## COP9 signalosome complex subunit 4 (CTHT_0003680), Chaetomium thermophilum

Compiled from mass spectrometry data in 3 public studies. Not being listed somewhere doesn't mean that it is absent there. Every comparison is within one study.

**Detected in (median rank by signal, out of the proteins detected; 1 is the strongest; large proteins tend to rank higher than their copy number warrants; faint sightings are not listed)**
* cultured cells; no. 430 of 5000 (1 study)
* mycelium; no. 1000 of 3700 (1 study)

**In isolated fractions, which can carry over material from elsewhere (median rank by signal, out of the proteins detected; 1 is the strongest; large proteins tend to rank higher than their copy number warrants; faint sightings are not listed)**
* cultured cells, high-molecular-weight SEC fractions; no. 340 of 3000 (1 study)